Title: KMT2E (Inactive histone-lysine N-methyltransferase 2E) in Homo sapiens [Q8IZD2]

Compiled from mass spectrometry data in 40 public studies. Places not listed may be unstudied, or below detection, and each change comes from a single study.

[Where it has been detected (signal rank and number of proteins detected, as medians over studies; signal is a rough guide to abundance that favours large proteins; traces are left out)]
NCI-H929 cells: no. 1900 of 8500 (1 study)
EBC-1 cells: no. 2600 of 7100 (1 study)
OCI-Ly1 cells: no. 3300 of 7900 (1 study)
A375 cells: no. 3200 of 7400 (2 studies, 2000 to 4500)
peripheral blood leukemia cells: no. 2800 of 5800 (1 study)
JJN-3 cells: no. 4000 of 8400 (1 study)
RC-K8 cells: no. 4100 of 7800 (1 study)
RCC4 cells: no. 3700 of 6300 (1 study)
KBM-7 cells: no. 4000 of 7500 (1 study)
D283 Med cells: no. 5000 of 9600 (1 study)
NALM-6 cells: no. 4900 of 8100 (1 study)
Jurkat cells: no. 5100 of 7700 (1 study)
MM.1S cells: no. 5300 of 8300 (1 study)
T-ALL cells: no. 5200 of 7500 (1 study)
K562 cells: no. 5500 of 8100 (1 study)
SH-SY5Y cells: no. 5800 of 8700 (1 study)
MAST109 cells: no. 6000 of 8700 (1 study)
Mast97 cells: no. 6000 of 8700 (1 study)
KCNR cells: no. 6100 of 8700 (1 study)
Merkel cell carcinoma xenograft tumor (Homo sapiens with Mus musculus): no. 6900 of 11000 (1 study)
1321N1 cells: no. 7200 of 11000 (1 study)

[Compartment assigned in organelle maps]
nucleus: NCI-H1568 cells, NCI-H1975 cells, NCI-H2009 cells, NCI-H727 cells

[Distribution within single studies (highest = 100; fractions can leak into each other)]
NALM-16 cells 100, COG-LL-319h cells 79, HPB-ALL cells 77, Kasumi-2 cells 75, down to Jurkat cells 41
HepG2 cells 100, Huh7 cells 83, PLC/PRF/5 cells 79, Hep3B cells 56, down to HuH-1 cells 40
HepG2 cells 100, Huh7 cells 84, PLC/PRF/5 cells 79, PH5CH-LTm cells 77, down to HuH-1 cells 40

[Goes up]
cultured human cells (FamB set); Torin plus ATR inhibitor vs Torin alone: 1.4× (n=4)
human neural stem cells differentiated in culture for 14 days vs human neural stem cells in culture; 14 days of differentiation (PBS) vs undifferentiated: quantified only in PBS (n=3)
human DLD-1 colorectal cancer cells; WEHI-092 (10 µM, 6 h) vs DMSO: 1.7× (n=5)
human DLD-1 colorectal adenocarcinoma cells; WEHI-092 (6 h) vs DMSO: 1.7× (n=5)
human HFFF-TERT fibroblasts; MG132 (from 2 h after infection) vs no MG132, in vaccinia virus infection at 12 h: 1.5× (n=3)
H9 human embryonic stem cells differentiating into induced neurons by NGN2 induction; day 4 vs day 0 of neuronal differentiation: 1.9× (n=2)
H9 human embryonic stem cells differentiating into induced neurons by NGN2 induction; day 6 vs day 0 of neuronal differentiation: 2.2× (n=2)
H9 human embryonic stem cells differentiating into induced neurons by NGN2 induction; day 8 vs day 0 of neuronal differentiation: 1.9× (n=2)
H9 human embryonic stem cells differentiating into induced neurons by NGN2 induction; day 10 vs day 0 of neuronal differentiation: 2.1× (n=2)
H9 human embryonic stem cells differentiating into induced neurons by NGN2 induction; day 12 vs day 0 of neuronal differentiation: 2.3× (n=2)

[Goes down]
primary B cells isolated from human peripheral blood and cultured; EBV infection (2 days) vs uninfected: 1.5× (n=3)
primary B cells isolated from human peripheral blood and cultured; EBV infection (4 days) vs uninfected: 2.2× (n=3)
primary B cells isolated from human peripheral blood and cultured; EBV infection (7 days) vs uninfected: 2.6× (n=3)
primary B cells isolated from human peripheral blood and cultured; EBV infection (14 days) vs uninfected: 2.6× (n=3)
primary B cells isolated from human peripheral blood and cultured; EBV infection (28 days) vs uninfected: 2.4× (n=3)
human Calu-3 lung adenocarcinoma cells; ancestral SARS-CoV-2 (7 days) vs UV-inactivated ancestral virus: 1.6× (n=3)
immortalized human KM155C25 skeletal muscle satellite cells; differentiation day 4 (96 h) vs proliferating myoblasts (day -1): 1.5× (n=3)
human PANC-1 pancreatic cancer cells; RMC-7977 (168 h) vs DMSO: 1.6× (n=3)
human SW620 colorectal adenocarcinoma cells vs human SW480 colorectal adenocarcinoma cells; SW620 vs SW480 cells: 2.1× (n=3)

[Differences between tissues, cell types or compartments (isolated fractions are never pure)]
Homo sapiens CD4+ T cells; nucleus vs cytosol, resting cells: 4.8× higher (n=3)
Homo sapiens; HepG2 cells vs PH5CH hepatocytes: 2.5× higher (n=3)

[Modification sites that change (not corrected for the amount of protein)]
S1002 phosphorylation (Q8IZD2): human pluripotent stem cells differentiating into cerebral organoids; 4 days vs 0 min of differentiation: 1.6× higher (n=4)
S1002 phosphorylation (Q8IZD2): human pluripotent stem cells differentiating into cerebral organoids; 8 days vs 0 min of differentiation: 1.8× higher (n=4)
S1359 phosphorylation (Q8IZD2): human OVCAR5 ovarian cancer cells; cisplatin for 24 h vs untreated, V5 control cells: 1.7× lower (n=4)
S1359 phosphorylation (Q8IZD2): human OVCAR5 ovarian cancer cells; cisplatin for 24 h vs untreated, V5-CT45 cells: 2.1× lower (n=4)
S1444 phosphorylation (Q8IZD2): human PANC-1 pancreatic carcinoma cells; vvDD-IL2 vaccinia virus infection vs mock: 1.4× lower (n=4)
S623 phosphorylation (Q8IZD2): human skin-derived mast cells cultured from skin; SCF (8 min) vs untreated: 2.7× lower (n=3)
S837 phosphorylation (Q8IZD2): human BL-2 Burkitt lymphoma cells; 30 min anti-IgM stimulation vs unstimulated, both with DMSO solvent: 1.9× lower (n=2)
S837 phosphorylation (Q8IZD2): human NCI-H358 lung cancer cells; MRTX1257 (24 h) vs DMSO: 1.5× higher (n=4)
S837 phosphorylation (Q8IZD2): human OVCAR5 ovarian cancer cells; cisplatin for 24 h vs untreated, V5-CT45 cells: 2.9× lower (n=4)
S837 phosphorylation (Q8IZD2): human SW-480 colorectal adenocarcinoma cells; LB-100 (4 µM, 12 h) vs untreated: 1.9× lower (n=4)
S837 phosphorylation (Q8IZD2): human SW837 colorectal cancer cells; MRTX1257 (72 h) vs DMSO: 1.4× higher (n=4)
S845 phosphorylation (Q8IZD2): human BL-2 Burkitt lymphoma cells; 30 min anti-IgM stimulation vs unstimulated, both with DMSO solvent: 1.5× lower (n=2)
S845 phosphorylation (Q8IZD2): human pluripotent stem cells differentiating into cerebral organoids; 4 days vs 0 min of differentiation: 1.8× higher (n=4)
S845 phosphorylation (Q8IZD2): human pluripotent stem cells differentiating into cerebral organoids; 8 days vs 0 min of differentiation: 2.2× higher (n=4)
S854 phosphorylation (Q8IZD2): human BL-2 Burkitt lymphoma cells; 30 min anti-IgM stimulation vs unstimulated, both with DMSO solvent: 1.4× higher (n=2)
S854 phosphorylation (Q8IZD2): human ML-1 cells; 10% serum (10 min) vs untreated: 14× lower (n=4)
S966 phosphorylation (Q8IZD2): human BL-2 Burkitt lymphoma cells; 30 min anti-IgM stimulation vs unstimulated, both with DMSO solvent: 2.8× higher (n=2)
S966 phosphorylation (Q8IZD2): human HaCaT cells; 10% serum (10 min) vs untreated: 5.2× higher (n=4)
T1074 phosphorylation (Q8IZD2): human BT-474 cells; 10% serum (10 min) vs untreated: 2.2× lower (n=4)